PF3D7_0517000 60S ribosomal protein L12, putative in Plasmodium falciparum [Q8I3T8]

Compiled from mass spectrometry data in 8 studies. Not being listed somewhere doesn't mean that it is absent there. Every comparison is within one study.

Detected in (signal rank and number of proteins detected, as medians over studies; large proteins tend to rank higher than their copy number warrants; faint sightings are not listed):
- cultured cells (Plasmodium falciparum with Homo sapiens); no. 39 of 2500 (1 study)
- asexual blood stage (Plasmodium falciparum with Homo sapiens); no. 60 of 5900 (1 study)
- gametocytes; no. 61 of 4300 (1 study)
- cultured cells; no. 100 of 3500 (3 studies, 44 to 350)
- stage V gametocytes; no. 200 of 2300 (1 study)

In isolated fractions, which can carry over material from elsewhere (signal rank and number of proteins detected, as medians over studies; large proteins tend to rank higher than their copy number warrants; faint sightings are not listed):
- gametocytes, 25-35% sucrose fraction; no. 200 of 1600 (1 study)
- gametocytes, 35-45% sucrose fraction; no. 260 of 1700 (1 study)
- gametocytes, 45-60% sucrose fraction; no. 340 of 1700 (1 study)

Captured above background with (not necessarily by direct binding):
- click-chemistry pull-downs of alkylated proteins from Plasmodium falciparum-infected human red blood cells | OZ727 probe (1 h) vs DMSO | 48x (n=6)